## CLPP4, ATP-dependent Clp protease proteolytic subunit 4, chloroplastic, Arabidopsis thaliana

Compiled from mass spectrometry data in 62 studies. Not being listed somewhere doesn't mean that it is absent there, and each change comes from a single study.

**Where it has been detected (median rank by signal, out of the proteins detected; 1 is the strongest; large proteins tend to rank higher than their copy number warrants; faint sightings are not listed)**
- seedling (Arabidopsis thaliana with Actinacidiphila bryophytorum) — #320 of 2400 (1 study)
- leaf — #380 of 2600 (13 studies, middle half 310 to 490)
- whole plant — #540 of 4600 (5 studies, 410 to 620)
- seedling — #510 of 3900 (20 studies, middle half 370 to 870)
- rosette — #410 of 2500 (5 studies, 310 to 630)
- seedling (Arabidopsis thaliana with Actinacidiphila cocklensis) — #450 of 2400 (1 study)
- leaf epidermis — #570 of 3700 (1 study)
- leaf epidermis (Arabidopsis thaliana with Fusarium graminearum) — #640 of 3600 (1 study)
- shoot — #860 of 4100 (6 studies, 300 to 1500)
- seed — #940 of 4600 (2 studies, 760 to 1100)
- dry seed — #1000 of 2800 (1 study)
- cultured cells — #1200 of 3500 (3 studies, 1000 to 4200)
- cell suspension culture — #1600 of 4800 (1 study)
- root — #2100 of 5700 (6 studies, 1200 to 3000)

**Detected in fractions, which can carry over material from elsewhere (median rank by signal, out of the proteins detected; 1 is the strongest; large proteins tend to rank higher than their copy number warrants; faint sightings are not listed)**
- leaf, chloroplasts — #320 of 1400 (1 study)
- seed, polysomes — #970 of 5300 (1 study)
- cell suspension culture, soluble fraction — #1500 of 6000 (1 study)
- seed, monosomes — #1800 of 6300 (1 study)

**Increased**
- 72 h vs 48 h after imbibition — seeds of Arabidopsis thaliana Col-0 — 2.4x (n=3)
- clpc1 mutant vs wild type — seedlings of Arabidopsis thaliana Col-0 — 1.5x (n=3)
- 24 h white light vs 0 h (etiolated) — whole seedlings of Arabidopsis thaliana Col-0 grown 3 days in the dark — 1.9x (n=3)
- 48 h white light vs 0 h (etiolated) — whole seedlings of Arabidopsis thaliana Col-0 grown 3 days in the dark — 2.5x (n=3)
- 72 h white light vs 0 h (etiolated) — whole seedlings of Arabidopsis thaliana Col-0 grown 3 days in the dark — 2.5x (n=3)
- 96 h white light vs 0 h (etiolated) — whole seedlings of Arabidopsis thaliana Col-0 grown 3 days in the dark — 2.6x (n=3)

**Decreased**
- 8 h high light vs normal light — leaves of 5-week-old Arabidopsis thaliana Col-0 plants — 1.8x (n=4)
- lincomycin vs untreated, in Col-0 — 6-day-old Arabidopsis thaliana Col-0 seedlings — 2.2x (n=3)
- lincomycin vs untreated, in gun1-102 mutant — 6-day-old Arabidopsis thaliana gun1-102 mutant seedlings — 2x (n=3)

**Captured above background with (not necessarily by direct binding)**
- MKK2-TurboID pull-down vs TurboID alone — streptavidin-enriched biotinylated proteins from aerial parts of estradiol-induced transgenic Arabidopsis thaliana plants — 3.7x (n=3)
- Tic22-TurboID vs no TurboID, Col-0, high light — streptavidin pull-downs of biotinylated proteins from leaves of Arabidopsis thaliana plants — 4.4x (n=3)